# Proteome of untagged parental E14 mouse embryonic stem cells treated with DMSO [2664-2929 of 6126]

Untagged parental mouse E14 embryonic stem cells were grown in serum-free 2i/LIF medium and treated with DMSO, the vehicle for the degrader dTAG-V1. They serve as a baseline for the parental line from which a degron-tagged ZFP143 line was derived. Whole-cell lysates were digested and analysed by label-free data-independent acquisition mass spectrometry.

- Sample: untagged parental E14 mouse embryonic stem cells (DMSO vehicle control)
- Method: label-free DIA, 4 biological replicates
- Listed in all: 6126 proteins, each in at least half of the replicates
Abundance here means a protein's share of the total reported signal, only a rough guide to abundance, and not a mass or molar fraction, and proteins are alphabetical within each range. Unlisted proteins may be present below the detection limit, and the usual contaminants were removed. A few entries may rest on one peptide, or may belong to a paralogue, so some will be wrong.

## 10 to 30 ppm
- Acadvl Very long-chain specific acyl-CoA dehydrogenase, mitochondrial
- Acsf2 Medium-chain acyl-CoA ligase ACSF2, mitochondrial
- Adpgk ADP-dependent glucokinase
- Ajuba LIM domain-containing protein ajuba
- Ank3 Ankyrin-3
- Ap3s2 AP-3 complex subunit sigma-2
- Apoo MICOS complex subunit Mic26
- Apool MICOS complex subunit Mic27
- Aqr RNA helicase aquarius
- Arhgef18 Rho guanine nucleotide exchange factor 18
- Arid3a AT-rich interactive domain-containing protein 3A
- Armc8 Armadillo repeat-containing protein 8
- Arvcf Splicing regulator ARVCF
- Atad2 ATPase family AAA domain-containing protein 2
- Atp23 Mitochondrial inner membrane protease ATP23 homolog
- Atp5mj ATP synthase F(0) complex subunit j, mitochondrial
- Atp6v1c1 V-type proton ATPase subunit C 1
- Aurka Aurora kinase A
- Bard1 BRCA1-associated RING domain protein 1
- Bcl10 B-cell lymphoma/leukemia 10
- Bicral BRD4-interacting chromatin-remodeling complex-associated protein-like
- Bles03 UPF0696 protein C11orf68 homolog
- Bpnt2 Golgi-resident adenosine 3',5'-bisphosphate 3'-phosphatase
- Bub1b Mitotic checkpoint serine/threonine-protein kinase BUB1 beta
- Bud13 BUD13 homolog
- Cbll1 E3 ubiquitin-protein ligase Hakai
- Ccdc86 Coiled-coil domain-containing protein 86
- Cdc26 Anaphase-promoting complex subunit CDC26
- Cenpc Centromere protein C
- Cep120 Centrosomal protein of 120 kDa
- Chek1 Serine/threonine-protein kinase Chk1
- Cirbp Cold-inducible RNA-binding protein
- Clpb Mitochondrial disaggregase
- Cmss1 Protein CMSS1
- Commd6 COMM domain-containing protein 6
- Comtd1 Catechol O-methyltransferase domain-containing protein 1
- Cops2 COP9 signalosome complex subunit 2
- Cops7a COP9 signalosome complex subunit 7a
- Cox7a2 Cytochrome c oxidase subunit 7A2, mitochondrial
- Crk Adapter molecule crk
- Cst3 Cystatin-C
- Ctbp1/Ctbp2 C-terminal-binding protein 1
- Ctsl Procathepsin L
- Ctsz Cathepsin Z
- Ctu1 Cytoplasmic tRNA 2-thiolation protein 1
- Cul7 Cullin-7
- Dcun1d1 DCN1-like protein 1
- Dcun1d5 DCN1-like protein 5
- Dicer1 Endoribonuclease Dicer
- Dis3l2 DIS3-like exonuclease 2
- Dnajc17 DnaJ homolog subfamily C member 17
- Dync1li2 Cytoplasmic dynein 1 light intermediate chain 2
- E2f5/E2f4 Transcription factor E2F5
- Ech1 Delta(3,5)-Delta(2,4)-dienoyl-CoA isomerase, mitochondrial
- Eef2k Eukaryotic elongation factor 2 kinase
- Efhd2 EF-hand domain-containing protein D2
- Eif2b2 Translation initiation factor eIF2B subunit beta
- Eif2b5 Translation initiation factor eIF2B subunit epsilon
- Eif3f Eukaryotic translation initiation factor 3 subunit F
- Elac2 Zinc phosphodiesterase ELAC protein 2
- Ep300 Histone acetyltransferase p300
- Ephb3/Ephb4/Ephb2/… Ephrin type-B receptor 3
- Epn2 Epsin-2
- Eral1 GTPase Era, mitochondrial
- Esrrb Steroid hormone receptor ERR2
- Ethe1 Persulfide dioxygenase ETHE1, mitochondrial
- Exoc3 Exocyst complex component 3
- Exoc8 Exocyst complex component 8
- Faf2 FAS-associated factor 2
- Faim Fas apoptotic inhibitory molecule 1
- Fam3c Protein FAM3C
- Fam76b Protein FAM76B
- Fbxl19 F-box/LRR-repeat protein 19
- Fis1 Mitochondrial fission 1 protein
- Frmd8 FERM domain-containing protein 8
- Gcdh Glutaryl-CoA dehydrogenase, mitochondrial
- Gfpt2 Glutamine--fructose-6-phosphate aminotransferase [isomerizing] 2
- Gga1 ADP-ribosylation factor-binding protein GGA1
- Gins3 DNA replication complex GINS protein PSF3
- Gmfb Glia maturation factor beta
- Gmppb Mannose-1-phosphate guanylyltransferase catalytic subunit beta
- Golm1 Golgi membrane protein 1
- Gtf2ird2/Gtf2i General transcription factor II-I repeat domain-containing protein 2
- Gtf3c6 General transcription factor 3C polypeptide 6
- Haus1 HAUS augmin-like complex subunit 1
- Haus5 HAUS augmin-like complex subunit 5
- Hdac7 Histone deacetylase 7
- Hgs Hepatocyte growth factor-regulated tyrosine kinase substrate
- Hmces Abasic site processing protein HMCES
- Hpf1 Histone PARylation factor 1
- Hsd17b12 Very-long-chain 3-oxoacyl-CoA reductase
- Hspbp1 Hsp70-binding protein 1
- Incenp Inner centromere protein
- Ing2 Inhibitor of growth protein 2
- Ing5 Inhibitor of growth protein 5
- Ints1 Integrator complex subunit 1
- Ints11 Integrator complex subunit 11
- Ints12 Integrator complex subunit 12
- Ints6 Integrator complex subunit 6
- Ipo9 Importin-9
- Irf2bpl Probable E3 ubiquitin-protein ligase IRF2BPL
- Iscu Iron-sulfur cluster assembly enzyme ISCU
- Itga5 Integrin alpha-5
- Itgav Integrin alpha-V
- Ivd Isovaleryl-CoA dehydrogenase, mitochondrial
- Ivns1abp Influenza virus NS1A-binding protein homolog
- Jakmip1 Janus kinase and microtubule-interacting protein 1
- Jarid2 Protein Jumonji
- Kctd5 BTB/POZ domain-containing protein KCTD5
- Klf2 Krueppel-like factor 2
- Klf8 Krueppel-like factor 8
- Kpna6 Importin subunit alpha-7
- Kti12 Protein KTI12 homolog
- Ldlr Low-density lipoprotein receptor
- Lgmn Legumain
- Lsm1 U6 snRNA-associated Sm-like protein LSm1
- Man2b1 Lysosomal alpha-mannosidase
- Marchf5 E3 ubiquitin-protein ligase MARCHF5
- Mark2 Serine/threonine-protein kinase MARK2
- Mcat Malonyl-CoA-acyl carrier protein transacylase, mitochondrial
- Mcm10 Protein MCM10 homolog
- Mga MAX gene-associated protein
- Micos10 MICOS complex subunit Mic10
- Mphosph6 M-phase phosphoprotein 6
- Mpp1 55 kDa erythrocyte membrane protein
- Mrpl1 Large ribosomal subunit protein uL1m
- Mrpl14 Large ribosomal subunit protein uL14m
- Mrpl22 Large ribosomal subunit protein uL22m
- Mrpl39 Large ribosomal subunit protein mL39
- Mrpl53 Large ribosomal subunit protein mL53
- Mrps10 Small ribosomal subunit protein uS10m
- Mrps23 Small ribosomal subunit protein mS23
- Mrps9 Small ribosomal subunit protein uS9m
- Myo1e Unconventional myosin-Ie
- Napg Gamma-soluble NSF attachment protein
- Nbn Nibrin
- Nck1 SH2/SH3 adapter protein Nck1
- Ncoa3 Nuclear receptor coactivator 3
- Ndrg3 Protein NDRG3
- Ndufb5 NADH dehydrogenase [ubiquinone] 1 beta subcomplex subunit 5, mitochondrial
- Ndufs3 NADH dehydrogenase [ubiquinone] iron-sulfur protein 3, mitochondrial
- Ndufs7 NADH dehydrogenase [ubiquinone] iron-sulfur protein 7, mitochondrial
- Nek3 Serine/threonine-protein kinase Nek3
- Nle1 Notchless protein homolog 1
- Nnt NAD(P) transhydrogenase, mitochondrial
- Noc3l Nucleolar complex protein 3 homolog
- Noc4l Nucleolar complex protein 4 homolog
- Nptn Neuroplastin
- Nr0b1 Nuclear receptor subfamily 0 group B member 1
- Nsdhl Sterol-4-alpha-carboxylate 3-dehydrogenase, decarboxylating
- Nucks1 Nuclear ubiquitous casein and cyclin-dependent kinase substrate 1
- Nudcd1 NudC domain-containing protein 1
- Nudt3 Diphosphoinositol polyphosphate phosphohydrolase 1
- Nuf2 Kinetochore protein Nuf2
- Numb Protein numb homolog
- Nup42 Nucleoporin NUP42
- Nup43 Nucleoporin Nup43
- Pakap PALM2-AKAP2 fusion protein
- Papola/Papolg/Papolb Poly(A) polymerase alpha
- Pcbp4 Poly(rC)-binding protein 4
- Pcca Propionyl-CoA carboxylase alpha chain, mitochondrial
- Pccb Propionyl-CoA carboxylase beta chain, mitochondrial
- Pcid2 PCI domain-containing protein 2
- Pdpk1 3-phosphoinositide-dependent protein kinase 1
- Pdzd11 PDZ domain-containing protein 11
- Pecr Peroxisomal trans-2-enoyl-CoA reductase
- Pet117 Protein PET117 homolog, mitochondrial
- Pex14 Peroxisomal membrane protein PEX14
- Phaf1 Phagosome assembly factor 1
- Phip PH-interacting protein
- Pias1/Pias2 E3 SUMO-protein ligase PIAS1
- Pinx1 PIN2/TERF1-interacting telomerase inhibitor 1
- Pmf1 Polyamine-modulated factor 1
- Poglut1 Protein O-glucosyltransferase 1
- Pole3 DNA polymerase epsilon subunit 3
- Polr1e DNA-directed RNA polymerase I subunit RPA49
- Pom121 Nuclear envelope pore membrane protein POM 121
- Ppp1r2 Protein phosphatase inhibitor 2
- Prmt1 Protein arginine N-methyltransferase 1
- Prxl2b Prostamide/prostaglandin F synthase
- Ptgfrn Prostaglandin F2 receptor negative regulator
- Ptpn2 Tyrosine-protein phosphatase non-receptor type 2
- Ptpn23 Tyrosine-protein phosphatase non-receptor type 23
- Ptpn6 Tyrosine-protein phosphatase non-receptor type 6
- Pus10 tRNA pseudouridine synthase Pus10
- Pwp1 Periodic tryptophan protein 1 homolog
- Pwwp3a PWWP domain-containing DNA repair factor 3A
- Q8K039 Uncharacterized protein KIAA1143 homolog
- Q9D7E4 UPF0449 protein C19orf25 homolog
- Qtrt2 Queuine tRNA-ribosyltransferase accessory subunit 2
- Rabggta Geranylgeranyl transferase type-2 subunit alpha
- Rad18 E3 ubiquitin-protein ligase RAD18
- Ramac RNA guanine-N7 methyltransferase activating subunit
- Rbbp5 Retinoblastoma-binding protein 5
- Rbbp9 Serine hydrolase RBBP9
- Rbck1 RanBP-type and C3HC4-type zinc finger-containing protein 1
- Rfc5 Replication factor C subunit 5
- Rfk Riboflavin kinase
- Riok2 Serine/threonine-protein kinase RIO2
- Rpp38 Ribonuclease P protein subunit p38
- Rprd2 Regulation of nuclear pre-mRNA domain-containing protein 2
- Rps6ka3 Ribosomal protein S6 kinase alpha-3
- Rsu1 Ras suppressor protein 1
- Samd1 Sterile alpha motif domain-containing protein 1
- Sap30bp SAP30-binding protein
- Sdf2l1 Stromal cell-derived factor 2-like protein 1
- Sec24a Protein transport protein Sec24A
- Sephs1 Selenide, water dikinase 1
- Setd1a Histone-lysine N-methyltransferase SETD1A
- Setdb1 Histone-lysine N-methyltransferase SETDB1
- Sh3glb1 Endophilin-B1
- Slc12a2 Solute carrier family 12 member 2
- Slc1a5 Neutral amino acid transporter B(0)
- Slc25a20 Mitochondrial carnitine/acylcarnitine carrier protein
- Smap Small acidic protein
- Smarcad1 SWI/SNF-related matrix-associated actin-dependent regulator of chromatin subfamily A containing DEAD/H box 1
- Snx6 Sorting nexin-6
- Sra1 Steroid receptor RNA activator 1
- Stt3a Dolichyl-diphosphooligosaccharide--protein glycosyltransferase subunit STT3A
- Tacc2 Transforming acidic coiled-coil-containing protein 2
- Taf12 Transcription initiation factor TFIID subunit 12
- Taf8 Transcription initiation factor TFIID subunit 8
- Tanc2 Protein TANC2
- Tarbp2 RISC-loading complex subunit TARBP2
- Tbl2 Transducin beta-like protein 2
- Tent4b Terminal nucleotidyltransferase 4B
- Tex10 Testis-expressed protein 10
- Tfip11 Tuftelin-interacting protein 11
- Tgif1 Homeobox protein TGIF1
- Thoc2 THO complex subunit 2
- Thoc5 THO complex subunit 5 homolog
- Tmem192 Transmembrane protein 192
- Tmem30a Cell cycle control protein 50A
- Tomt Transmembrane O-methyltransferase homolog
- Top2b DNA topoisomerase 2-beta
- Top3b DNA topoisomerase 3-beta-1
- Tor1aip2 Torsin-1A-interacting protein 2
- Tox4 TOX high mobility group box family member 4
- Tp53bp2 Apoptosis-stimulating of p53 protein 2
- Tpp1 Tripeptidyl-peptidase 1
- Trh Pro-thyrotropin-releasing hormone
- Trmt5 tRNA (guanine(37)-N(1))-methyltransferase
- Trmt6 tRNA (adenine(58)-N(1))-methyltransferase non-catalytic subunit TRM6
- Trrap Transformation/transcription domain-associated protein
- Tsg101 Tumor susceptibility gene 101 protein
- Tst Thiosulfate sulfurtransferase
- Ttc9c Tetratricopeptide repeat protein 9C
- Tuba8 Tubulin alpha-8 chain
- Tubb3 Tubulin beta-3 chain
- Ube2a Ubiquitin-conjugating enzyme E2 A
- Ube2f NEDD8-conjugating enzyme UBE2F
- Upf2 Regulator of nonsense transcripts 2
- Utp11 Probable U3 small nucleolar RNA-associated protein 11
- Vamp3/Vamp2 Vesicle-associated membrane protein 3
- Washc3 WASH complex subunit 3
- Wbp2 WW domain-binding protein 2
- Wwp2 NEDD4-like E3 ubiquitin-protein ligase WWP2
- Xpo7 Exportin-7
- Xrn1 5'-3' exoribonuclease 1
- Yju2 Splicing factor YJU2
- Ythdf3 YTH domain-containing family protein 3
- Znf428 Zinc finger protein 428
- Znf512 Zinc finger protein 512
- Znf598 E3 ubiquitin-protein ligase ZNF598
- Znhit3 Zinc finger HIT domain-containing protein 3
- Zwilch Protein zwilch homolog